# Bud emergence protein 1 (BEM1), Saccharomyces cerevisiae

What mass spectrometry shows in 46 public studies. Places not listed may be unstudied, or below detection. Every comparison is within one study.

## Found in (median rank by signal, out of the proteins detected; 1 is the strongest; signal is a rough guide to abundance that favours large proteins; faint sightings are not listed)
cultured cells; #1900 of 3800 (36 studies, middle half 1600 to 2200)

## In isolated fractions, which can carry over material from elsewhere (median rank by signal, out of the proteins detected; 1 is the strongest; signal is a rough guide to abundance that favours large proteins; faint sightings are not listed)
cultured cells, chromatin; #520 of 4300 (2 studies, 450 to 580)
cultured cells, crude membranes; #800 of 3500 (1 study)

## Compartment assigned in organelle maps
plasma membrane (UniProt gives cytoplasm and cytoskeleton); yeast cells

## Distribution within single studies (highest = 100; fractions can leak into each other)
fractions of cultured cells: ER membranes, Rtn1 immunoisolation 100, crude membranes 73, carbonate-washed membranes 57, whole 43
fractions of cultured cells: 30 kDa filter retentate 100, 50 kDa filter retentate 70, 100 kDa filter retentate 15

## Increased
Saccharomyces cerevisiae cells | ethanol vs glucose as carbon source, wild type | 1.7× (n=4)
whole cells of Saccharomyces cerevisiae strain BY4741 | oleate vs glucose as carbon source | 1.7× (n=4)

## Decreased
chromatin fraction of alpha-factor G1-arrested Saccharomyces cerevisiae cells | Zeocin vs untreated, in wild-type cells | 1.8× (n=3)

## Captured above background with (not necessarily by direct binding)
GFP-Trap pull-downs from baker's yeast cells | Pwp2-GFP pull-down vs GFP alone, both with empty vector | 3.4× (n=4)
GFP-Trap pull-downs from baker's yeast cells | Utp18-GFP pull-down vs GFP alone, both with empty vector | 2.8× (n=4)
anti-V5 pull-downs of V5-Pdr3 from W303 yeast cells vs anti-V5 pull-downs from W303 yeast cells (no V5 tag control) | V5-Pdr3 pull-down vs untagged control, both under import stress | 2.7× (n=2)

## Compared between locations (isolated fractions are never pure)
Saccharomyces cerevisiae cells expressing Elo3 bait grown in SCD complete medium | Elo3-isolated ER membranes vs whole cell lysate | 1.5× higher (n=3)
Saccharomyces cerevisiae cells expressing Rtn1 bait grown in SCD complete medium | Rtn1-isolated ER membranes vs whole cell lysate | 1.6× higher (n=3)

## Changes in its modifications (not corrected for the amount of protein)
S141 phosphorylation (P29366): Saccharomyces cerevisiae wild-type cells grown in synthetic dextrose complete medium | nitrogen starvation vs exponential growth, wild type | 1.7× higher (n=6)
S21 phosphorylation (P29366): Saccharomyces cerevisiae cells grown in synthetic dextrose complete medium | rim15 deletion vs wild type, both treated with rapamycin for 1 h | 2.3× lower (n=3)
S21 phosphorylation (P29366): Saccharomyces cerevisiae cells grown in SD medium | heat shock vs exponential growth, both untreated | quantified only in exponential untreated (n=3)
S255 phosphorylation (P29366): Saccharomyces cerevisiae cells grown in SD medium | PKA inhibitor vs untreated, in exponential growth | 3.3× higher (n=3)
S255 phosphorylation (P29366): Saccharomyces cerevisiae BY4741 cells | starvation vs exponential growth | 6.3× higher (n=2)
S258 phosphorylation (P29366): Saccharomyces cerevisiae cells grown in SD medium | PKA inhibitor vs untreated, in exponential growth | 2.8× higher (n=3)
S33 phosphorylation (P29366): Saccharomyces cerevisiae cells grown in SD medium | heat shock vs exponential growth, both untreated | 14× lower (n=3)
S458 phosphorylation (P29366): Saccharomyces cerevisiae cells grown in SD medium | 8 days of starvation vs exponential growth, both untreated | 11× lower (n=3)
S458 phosphorylation (P29366): Saccharomyces cerevisiae cells grown in SD medium | heat shock vs exponential growth, both untreated | 1.8× lower (n=3)
S458 phosphorylation (P29366): Saccharomyces cerevisiae BY4741 cells | starvation vs exponential growth | 4.8× lower (n=2)
S461 phosphorylation (P29366): Saccharomyces cerevisiae cells grown in SD medium | 8 days of starvation vs exponential growth, both untreated | 19× lower (n=3)
S461 phosphorylation (P29366): Saccharomyces cerevisiae cells grown in SD medium | heat shock vs exponential growth, both untreated | 2.1× lower (n=3)
S461 phosphorylation (P29366): Saccharomyces cerevisiae BY4741 cells | starvation vs exponential growth | 5.1× lower (n=2)
S472 phosphorylation (P29366): Saccharomyces cerevisiae wild-type cells grown in synthetic dextrose complete medium | nitrogen starvation vs exponential growth, wild type | 1.5× lower (n=6)
S67 phosphorylation (P29366): Saccharomyces cerevisiae BY4741 cells | starvation vs exponential growth | 2.5× lower (n=2)
S72 phosphorylation (P29366): Saccharomyces cerevisiae BY4741 cells | starvation vs exponential growth | quantified only in Exponential (n=2)
S82 phosphorylation (P29366): Saccharomyces cerevisiae wild-type cells grown in synthetic dextrose complete medium | nitrogen starvation vs exponential growth, wild type | 1.7× lower (n=6)
T26 phosphorylation (P29366): Saccharomyces cerevisiae wild-type cells grown in synthetic dextrose complete medium | nitrogen starvation vs exponential growth, wild type | 4.1× lower (n=6)
T51 phosphorylation (P29366): Saccharomyces cerevisiae wild-type cells grown in synthetic dextrose complete medium | nitrogen starvation vs exponential growth, wild type | 2.3× lower (n=6)